**Mus musculus Lrp6, Low-density lipoprotein receptor-related protein 6**

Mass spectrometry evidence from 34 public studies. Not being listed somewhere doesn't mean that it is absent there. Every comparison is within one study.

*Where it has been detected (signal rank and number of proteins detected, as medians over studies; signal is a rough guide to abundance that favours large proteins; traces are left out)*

* T-cell blasts [rank 1200 of 4100 (1 study)]
* Hepa 1-6 cells [rank 1800 of 7800 (1 study)]
* RAW264.7 cells [rank 1700 of 3200 (2 studies, 780 to 2700)]
* posterior presomitic mesoderm [rank 3700 of 7800 (1 study)]
* somites [rank 3800 of 7800 (1 study)]
* podocytes [rank 4000 of 7400 (1 study)]
* tenocytes [rank 3700 of 6200 (1 study)]
* MH22a cells [rank 3800 of 6300 (1 study)]
* fibroblasts [rank 4400 of 7900 (1 study)]
* ML-1 cells [rank 4200 of 7000 (1 study)]
* skin fibroblasts [rank 3700 of 5400 (1 study)]
* anterior presomitic mesoderm [rank 4500 of 7800 (1 study)]
* embryonic fibroblasts [rank 4600 of 7700 (3 studies, 3600 to 5300)]
* embryo head [rank 4600 of 7400 (1 study)]
* ovary [rank 4900 of 7900 (1 study)]
* muscle stem cells [rank 4600 of 6900 (1 study)]
* subcutaneous adipose tissue [rank 5400 of 8700 (1 study)]
* lung [rank 5500 of 8800 (2 studies, 5100 to 5900)]
* visceral adipose tissue [rank 5600 of 8700 (1 study)]
* MIN6 cells [rank 5700 of 8300 (1 study)]
* primary neurons [rank 6100 of 9200 (1 study)]
* glomeruli [rank 6700 of 9700 (1 study)]

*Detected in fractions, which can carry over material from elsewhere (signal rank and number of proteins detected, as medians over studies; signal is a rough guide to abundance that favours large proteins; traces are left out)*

* M1 myeloid leukemia cells, cell surface [rank 120 of 800 (1 study)]
* embryonic stem cells, cell surface [rank 220 of 1000 (1 study)]
* brain endothelial cells, extracellular vesicles [rank 560 of 4900 (1 study)]
* 8661 pancreatic cancer cells, culture medium [rank 690 of 2600 (1 study)]

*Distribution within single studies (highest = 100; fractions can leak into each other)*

* fractions of 4T1 cells: small extracellular vesicles 100, motile vesicles 40, 2800 g pellet 24, blebbisomes 18, down to large extracellular vesicles 13

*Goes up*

* secreted proteins in concentrated culture supernatant of mouse 9091 pancreatic cancer cells; trametinib plus nintedanib (3 days) vs untreated: 2.7× (n=3)
* secreted proteins in concentrated culture supernatant of mouse 9091 pancreatic cancer cells; trametinib plus nintedanib (7 days) vs untreated: 4.1× (n=3)
* cytoplasmic fraction of bone marrow cells from INR leukemic mice co-cultured with bone marrow endothelial cells; Compound 27 Elovl1 inhibitor (5 days) vs vehicle: 2.1× (n=3)

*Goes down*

* mouse embryonic fibroblasts with wild-type eIF2α (S/S); 200 nM halofuginone (5 h) vs untreated, in eIF2α S/S cells: 1.4× (n=2)
* medium conditioned for 24 h by gonadal white adipose tissue adipocytes from high-fat-diet-fed mice; medium from Atg7 knockout adipocytes vs medium from wild type adipocytes, both on high-fat diet: 2.1× (n=4)
* immortalized adult-derived mouse microglial (IMG) cells; LPS (24 h) vs untreated, in wild type cells: 1.7× (n=3)
* oocyte-like cells (mini-oocytes) induced in culture from mouse embryonic stem cells vs fully grown oocytes collected from ovaries of mice; 4F mini-oocytes (day 21) vs in vivo fully grown oocytes: quantified only in In vivo oocytes (n=3)
* oocyte-like cells (mini-oocytes) induced in culture from mouse embryonic stem cells vs fully grown oocytes collected from ovaries of mice; 8F mini-oocytes (day 21) vs in vivo fully grown oocytes: quantified only in In vivo oocytes (n=3)
* conditioned medium of cultured pancreatic cancer cells derived from KPCP mouse tumors; BB94 vs DMSO: 3.8× (n=3)
* serum-free conditioned medium of mouse RAW264.7 macrophage cells; DMXAA (4 h) vs DMSO: 1.9× (n=3)

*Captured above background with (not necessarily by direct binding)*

* anti-HA lysosome immunoprecipitates from mouse Neuro-2a neuroblastoma cells; TMEM192-3xHA anti-HA LysoIP vs untagged background, cells without human APOE: 36× (n=3)
* anti-HA lysosome immunoprecipitates from mouse Neuro-2a neuroblastoma cells; TMEM192-3xHA anti-HA LysoIP vs untagged background, cells expressing human APOE4: 24× (n=3)

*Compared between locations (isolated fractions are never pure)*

* extracellular vesicles from mouse 4T1 breast cancer cells; MoVes vs small EVs: 2.2× lower (n=3)
* extracellular vesicles from mouse 4T1 breast cancer cells; MoVes vs large EVs: 2.6× higher (n=3)
* Mus musculus T-cell blasts; TIS vs parental cell lysate: 3.5× lower (n=3)
* Mus musculus T-cell blasts; TIS vs parental cell lysate: 1.9× lower (n=3)
* Mus musculus T-cell blasts; exosomes vs parental cell lysate: 2.2× lower (n=3)